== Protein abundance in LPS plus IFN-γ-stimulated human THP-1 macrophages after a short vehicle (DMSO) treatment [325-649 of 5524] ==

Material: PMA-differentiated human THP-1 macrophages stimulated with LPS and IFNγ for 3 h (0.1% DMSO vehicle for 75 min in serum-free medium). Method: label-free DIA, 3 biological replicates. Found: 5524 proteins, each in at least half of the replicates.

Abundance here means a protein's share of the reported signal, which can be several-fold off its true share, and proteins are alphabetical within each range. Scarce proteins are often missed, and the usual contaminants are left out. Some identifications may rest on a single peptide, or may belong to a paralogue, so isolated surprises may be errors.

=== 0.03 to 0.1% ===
gene,protein name
AARS1,"Alanine--tRNA ligase, cytoplasmic"
ACLY,ATP-citrate synthase
ACY1,Aminoacylase-1
ADH5,Alcohol dehydrogenase class-3
AIF1,Allograft inflammatory factor 1
AKR7A2,Aflatoxin B1 aldehyde reductase member 2
ALOX5AP,Arachidonate 5-lipoxygenase-activating protein
ALYREF,THO complex subunit 4
ANP32A,Acidic leucine-rich nuclear phosphoprotein 32 family member A
ANP32B,Acidic leucine-rich nuclear phosphoprotein 32 family member B
ANP32E,Acidic leucine-rich nuclear phosphoprotein 32 family member E
AP1G1,AP-1 complex subunit gamma-1
APEX1,DNA repair nuclease/redox regulator APEX1
APOBR,Apolipoprotein B receptor
ARCN1,Coatomer subunit delta
ARF4,ADP-ribosylation factor 4
ARF5,ADP-ribosylation factor 5
ARL8B,ADP-ribosylation factor-like protein 8B
ATIC,Bifunctional purine biosynthesis protein ATIC
ATP1A1,Sodium/potassium-transporting ATPase subunit alpha-1
ATP2A2,Sarcoplasmic/endoplasmic reticulum calcium ATPase 2
ATP5F1C,"ATP synthase F(1) complex subunit gamma, mitochondrial"
ATP5PD,"ATP synthase peripheral stalk subunit d, mitochondrial"
ATP5PO,"ATP synthase peripheral stalk subunit OSCP, mitochondrial"
ATP6V1A,V-type proton ATPase catalytic subunit A
BANF1,Barrier-to-autointegration factor
BASP1,Brain acid soluble protein 1
BLVRB,Flavin reductase (NADPH)
BTF3L4,Transcription factor BTF3 homolog 4
C1QBP,"Complement component 1 Q subcomponent-binding protein, mitochondrial"
C8orf33,UPF0488 protein C8orf33
CACYBP,Calcyclin-binding protein
CBX3,Chromobox protein homolog 3
CCDC47,PAT complex subunit CCDC47
CDC42,Cell division control protein 42 homolog
CHI3L1,Chitinase-3-like protein 1
CMPK1,UMP-CMP kinase
CNDP2,Cytosolic non-specific dipeptidase
CNN2,Calponin-2
CNPY3,Protein canopy homolog 3
COLGALT1,Procollagen galactosyltransferase 1
COMT,Catechol O-methyltransferase
CORO1B,Coronin-1B
CORO1C,Coronin-1C
CPSF1,Cleavage and polyadenylation specificity factor subunit 1
CRABP1,Cellular retinoic acid-binding protein 1
CSTB,Cystatin-B
CTPS1,CTP synthase 1
CTSZ,Cathepsin Z
CYB5R3,NADH-cytochrome b5 reductase 3
CYBA,Cytochrome b-245 light chain
CYBB,NADPH oxidase 2
DDX17,Probable ATP-dependent RNA helicase DDX17
DDX3X,ATP-dependent RNA helicase DDX3X
DENND3,DENN domain-containing protein 3
DHX9,ATP-dependent RNA helicase A
DNAJA1,DnaJ homolog subfamily A member 1
DNAJB11,DnaJ homolog subfamily B member 11
EDF1,Endothelial differentiation-related factor 1
EIF1,Eukaryotic translation initiation factor 1
EIF1AX,"Eukaryotic translation initiation factor 1A, X-chromosomal"
EIF2S3,Eukaryotic translation initiation factor 2 subunit 3
EIF3J,Eukaryotic translation initiation factor 3 subunit J
ELAVL1,ELAV-like protein 1
ELOC,Elongin-C
EPRS1,Bifunctional glutamate/proline--tRNA ligase
ERH,Enhancer of rudimentary homolog
ERLIN2,Erlin-2
ERP44,Endoplasmic reticulum resident protein 44
ESYT2,Extended synaptotagmin-2
ETFB,Electron transfer flavoprotein subunit beta
EWSR1,RNA-binding protein EWS
FBL,rRNA 2'-O-methyltransferase fibrillarin
FH,"Fumarate hydratase, mitochondrial"
FTL,Ferritin light chain
G3BP1,Ras GTPase-activating protein-binding protein 1
GCLC,Glutamate--cysteine ligase catalytic subunit
GGT1,Glutathione hydrolase 1 proenzyme
GMFG,Glia maturation factor gamma
GNB1,Guanine nucleotide-binding protein G(I)/G(S)/G(T) subunit beta-1
GSTO1,Glutathione S-transferase omega-1
H1-10,Histone H1.10
HADHB,"Trifunctional enzyme subunit beta, mitochondrial"
HEXB,Beta-hexosaminidase subunit beta
HLA-C,"HLA class I histocompatibility antigen, C alpha chain"
HLA-E,"HLA class I histocompatibility antigen, alpha chain E"
HM13,Signal peptide peptidase
HMGB3,High mobility group protein B3
HMGN1,Non-histone chromosomal protein HMG-14
HNRNPA0,Heterogeneous nuclear ribonucleoprotein A0
HNRNPAB,Heterogeneous nuclear ribonucleoprotein A/B
HPRT1,Hypoxanthine-guanine phosphoribosyltransferase
HSD17B12,Very-long-chain 3-oxoacyl-CoA reductase
HSD17B4,Peroxisomal multifunctional enzyme type 2
HSPA1A/HSPA1B,Heat shock 70 kDa protein 1A
HSPA4,Heat shock 70 kDa protein 4
HSPH1,Heat shock protein 105 kDa
IDO1,"Indoleamine 2,3-dioxygenase 1"
IL1B,Interleukin-1 beta
IL4I1,L-amino-acid oxidase
ITGAL,Integrin alpha-L
KHSRP,Far upstream element-binding protein 2
KPNB1,Importin subunit beta-1
KYNU,Kynureninase
LAMP1,Lysosome-associated membrane glycoprotein 1
LAP3,Cytosol aminopeptidase
LGALS3,Galectin-3
LGALS9,Galectin-9
LMAN1,Protein ERGIC-53
LMAN2,Vesicular integral-membrane protein VIP36
LSP1,Lymphocyte-specific protein 1
LYPLA1,Acyl-protein thioesterase 1
MAPK1,Mitogen-activated protein kinase 1
MATR3,Matrin-3
MCM7,DNA replication licensing factor MCM7
MTDH,Protein LYRIC
MTPN,Myotrophin
MYDGF,Myeloid-derived growth factor
MYL9,Myosin regulatory light polypeptide 9
MYO1F,Unconventional myosin-If
NACA,"Nascent polypeptide-associated complex subunit alpha, muscle-specific form"
NAPRT,Nicotinate phosphoribosyltransferase
NARS1,"Asparagine--tRNA ligase, cytoplasmic"
NASP,Nuclear autoantigenic sperm protein
NSF,Vesicle-fusing ATPase
PA2G4,Proliferation-associated protein 2G4
PABPC1,Polyadenylate-binding protein 1
PAICS,Bifunctional phosphoribosylaminoimidazole carboxylase/phosphoribosylaminoimidazole succinocarboxamide synthetase
PAK2,Serine/threonine-protein kinase PAK 2
PCBP2,Poly(rC)-binding protein 2
PEBP1,Phosphatidylethanolamine-binding protein 1
PHB1,Prohibitin 1
PHGDH,D-3-phosphoglycerate dehydrogenase
PLD3,5'-3' exonuclease PLD3
PLEC,Plectin
PLIN3,Perilipin-3
PPA2,"Inorganic pyrophosphatase 2, mitochondrial"
PPP2CB,Serine/threonine-protein phosphatase 2A catalytic subunit beta isoform
PRKDC,DNA-dependent protein kinase catalytic subunit
PSMA2,Proteasome subunit alpha type-2
PSMA4,Proteasome subunit alpha type-4
PSMC3,26S proteasome regulatory subunit 6A
PSME2,Proteasome activator complex subunit 2
PTBP1,Polypyrimidine tract-binding protein 1
PTGS1,Prostaglandin G/H synthase 1
RAB14,Ras-related protein Rab-14
RAB2A,Ras-related protein Rab-2A
RAC1,Ras-related C3 botulinum toxin substrate 1
RALY,RNA-binding protein Raly
RAP1B,Ras-related protein Rap-1b
RCN1,Reticulocalbin-1
RHOG,Rho-related GTP-binding protein RhoG
RNH1,Ribonuclease inhibitor
RNPEP,Aminopeptidase B
RNPS1,RNA-binding protein with serine-rich domain 1
RPL10,Large ribosomal subunit protein uL16
RPL18A,Large ribosomal subunit protein eL20
RPL30,Large ribosomal subunit protein eL30
RPL36,Large ribosomal subunit protein eL36
RPN2,Dolichyl-diphosphooligosaccharide--protein glycosyltransferase subunit 2
RPS10,Small ribosomal subunit protein eS10
RPS21,Small ribosomal subunit protein eS21
RPS28,Small ribosomal subunit protein eS28
RTN3,Reticulon-3
S100A11,Protein S100-A11
SCP2,Sterol carrier protein 2
SEC22B,Vesicle-trafficking protein SEC22b
SEC61A1,Protein transport protein Sec61 subunit alpha isoform 1
SEC61B,Protein transport protein Sec61 subunit beta
SERPINH1,Serpin H1
SH3BGRL,Adapter SH3BGRL
SHMT2,"Serine hydroxymethyltransferase, mitochondrial"
SLC16A3,Monocarboxylate transporter 4
SLC25A24,Mitochondrial adenyl nucleotide antiporter SLC25A24
SLC3A2,Amino acid transporter heavy chain SLC3A2
SND1,Staphylococcal nuclease domain-containing protein 1
SNRPD1,Small nuclear ribonucleoprotein Sm D1
SNRPD2,Small nuclear ribonucleoprotein Sm D2
SNRPD3,Small nuclear ribonucleoprotein Sm D3
SNRPGP15/SNRPG,Putative small nuclear ribonucleoprotein G-like protein 15
SP100,Nuclear autoantigen Sp-100
SRC,Proto-oncogene tyrosine-protein kinase Src
SRP14,Signal recognition particle 14 kDa protein
SRP9,Signal recognition particle 9 kDa protein
SRSF1,Serine/arginine-rich splicing factor 1
SRSF7,Serine/arginine-rich splicing factor 7
SSB,Lupus La protein
SSBP1,"Single-stranded DNA-binding protein, mitochondrial"
SSR1,Translocon-associated protein subunit alpha
SUMO2,Small ubiquitin-related modifier 2
TAPBP,Tapasin
TBCA,Tubulin-specific chaperone A
TECR,Very-long-chain enoyl-CoA reductase
TMA7B/TMA7,Translation machinery-associated protein 7B
TMED10,Transmembrane emp24 domain-containing protein 10
TMPO,"Lamina-associated polypeptide 2, isoform alpha"
TMSB10,Thymosin beta-10
TOMM20,Mitochondrial import receptor subunit TOM20 homolog
TPM3,Tropomyosin alpha-3 chain
TRIM28,Transcription intermediary factor 1-beta
U2AF2,Splicing factor U2AF 65 kDa subunit
UBA1,Ubiquitin-like modifier-activating enzyme 1
UBE2N,Ubiquitin-conjugating enzyme E2 N
UBE2V1,Ubiquitin-conjugating enzyme E2 variant 1
UQCRC2,"Cytochrome b-c1 complex subunit 2, mitochondrial"
VARS1,Valine--tRNA ligase
VAT1,Synaptic vesicle membrane protein VAT-1 homolog
VCP,Transitional endoplasmic reticulum ATPase
YWHAQ,14-3-3 protein theta
ZNRD2,Protein ZNRD2

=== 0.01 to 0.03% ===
symbol,description
ACSL1,Long-chain-fatty-acid--CoA ligase 1
AHSA1,Activator of 90 kDa heat shock protein ATPase homolog 1
AIMP1,Aminoacyl tRNA synthase complex-interacting multifunctional protein 1
AP1B1,AP-1 complex subunit beta-1
AP2B1,AP-2 complex subunit beta
AP2M1,AP-2 complex subunit mu
ARPC5L,Actin-related protein 2/3 complex subunit 5-like protein
ASAH1,Acid ceramidase
ATL3,Atlastin-3
ATP5MF,"ATP synthase F(0) complex subunit f, mitochondrial"
ATP6V1E1,V-type proton ATPase subunit E 1
BCLAF1,Bcl-2-associated transcription factor 1
BUB3,Mitotic checkpoint protein BUB3
CBX5,Chromobox protein homolog 5
CDK13,Cyclin-dependent kinase 13
CLIP1,CAP-Gly domain-containing linker protein 1
CLTA,Clathrin light chain A
CMAS,N-acylneuraminate cytidylyltransferase
COPB1,Coatomer subunit beta
COPG1,Coatomer subunit gamma-1
COX5A,"Cytochrome c oxidase subunit 5A, mitochondrial"
COX5B,"Cytochrome c oxidase subunit 5B, mitochondrial"
CPNE1,Copine-1
CSRP1,Cysteine and glycine-rich protein 1
DNAJC19,Mitochondrial import inner membrane translocase subunit TIM14
DPP7,Dipeptidyl peptidase 2
ECH1,"Delta(3,5)-Delta(2,4)-dienoyl-CoA isomerase, mitochondrial"
EI24,Etoposide-induced protein 2.4 homolog
EIF2S2,Eukaryotic translation initiation factor 2 subunit 2
EIF4G1,Eukaryotic translation initiation factor 4 gamma 1
EIF5,Eukaryotic translation initiation factor 5
EIF6,Eukaryotic translation initiation factor 6
ENSA,Alpha-endosulfine
ESYT1,Extended synaptotagmin-1
EZR,Ezrin
FASN,Fatty acid synthase
FKBP1A,Peptidyl-prolyl cis-trans isomerase FKBP1A
FUBP1,Far upstream element-binding protein 1
G6PD,Glucose-6-phosphate 1-dehydrogenase
GBP1,Guanylate-binding protein 1
GLUD2,"Glutamate dehydrogenase 2, mitochondrial"
GOT2,"Aspartate aminotransferase, mitochondrial"
GRB2,Growth factor receptor-bound protein 2
GSPT1,Eukaryotic peptide chain release factor GTP-binding subunit ERF3A
GSR,"Glutathione reductase, mitochondrial"
HARS1,"Histidine--tRNA ligase, cytoplasmic"
HNRNPF,Heterogeneous nuclear ribonucleoprotein F
HNRNPUL1,Heterogeneous nuclear ribonucleoprotein U-like protein 1
HPCAL1,Hippocalcin-like protein 1
HSD17B10,3-hydroxyacyl-CoA dehydrogenase type-2
HSPA1L,Heat shock 70 kDa protein 1-like
KCTD12,BTB/POZ domain-containing protein KCTD12
LONP1,"Lon protease homolog, mitochondrial"
LRPPRC,"Leucine-rich PPR motif-containing protein, mitochondrial"
LYN,Tyrosine-protein kinase Lyn
MAN2B1,Lysosomal alpha-mannosidase
MANF,Mesencephalic astrocyte-derived neurotrophic factor
ME2,"NAD-dependent malic enzyme, mitochondrial"
MTCH2,Mitochondrial carrier homolog 2
NAPA,Alpha-soluble NSF attachment protein
NLN,"Neurolysin, mitochondrial"
NNT,"NAD(P) transhydrogenase, mitochondrial"
NOMO1,BOS complex subunit NOMO1
NOP58,Nucleolar protein 58
NUDC,Nuclear migration protein nudC
OSTF1,Osteoclast-stimulating factor 1
PDCD6IP,Programmed cell death 6-interacting protein
PDHB,"Pyruvate dehydrogenase E1 component subunit beta, mitochondrial"
PFDN2,Prefoldin subunit 2
PIK3C3,Phosphatidylinositol 3-kinase catalytic subunit type 3
PPCS,Phosphopantothenate--cysteine ligase
PPIE,Peptidyl-prolyl cis-trans isomerase E
PPP1CA,Serine/threonine-protein phosphatase PP1-alpha catalytic subunit
PRPF19,Pre-mRNA-processing factor 19
PSMB6,Proteasome subunit beta type-6
PSMD14,26S proteasome non-ATPase regulatory subunit 14
PSMD2,26S proteasome non-ATPase regulatory subunit 2
RAB13,Ras-related protein Rab-13
RAD23B,UV excision repair protein RAD23 homolog B
RALB,Ras-related protein Ral-B
RBM8A,RNA-binding protein 8A
RCC2,Protein RCC2
REEP5,Receptor expression-enhancing protein 5
RSL1D1,Ribosomal L1 domain-containing protein 1
RTN4,Reticulon-4
RUVBL2,RuvB-like 2
SAFB,Scaffold attachment factor B1
SAR1B,Small COPII coat GTPase SAR1B
SARNP,SAP domain-containing ribonucleoprotein
SEPTIN11,Septin-11
SEPTIN7,Septin-7
SKP1,S-phase kinase-associated protein 1
SLC25A1,"Tricarboxylate transport protein, mitochondrial"
SLC25A11,Mitochondrial 2-oxoglutarate/malate carrier protein
SMAP2,Stromal membrane-associated protein 2
SNRNP70,U1 small nuclear ribonucleoprotein 70 kDa
SNX3,Sorting nexin-3
SPN,Leukosialin
SRM,Spermidine synthase
SRPRB,Signal recognition particle receptor subunit beta
SRSF2,Serine/arginine-rich splicing factor 2
STAT1,Signal transducer and activator of transcription 1-alpha/beta
STK10,Serine/threonine-protein kinase 10
SURF4,Surfeit locus protein 4
TMCO1,Calcium load-activated calcium channel
TMED2,Transmembrane emp24 domain-containing protein 2
TMED9,Transmembrane emp24 domain-containing protein 9
TMEM43,Transmembrane protein 43
U2AF1,Splicing factor U2AF 35 kDa subunit
UBA2,SUMO-activating enzyme subunit 2
UBE2I,SUMO-conjugating enzyme UBC9
UFC1,Ubiquitin-fold modifier-conjugating enzyme 1
UQCRB,Cytochrome b-c1 complex subunit 7
USP14,Ubiquitin carboxyl-terminal hydrolase 14
WASHC2C,WASH complex subunit 2C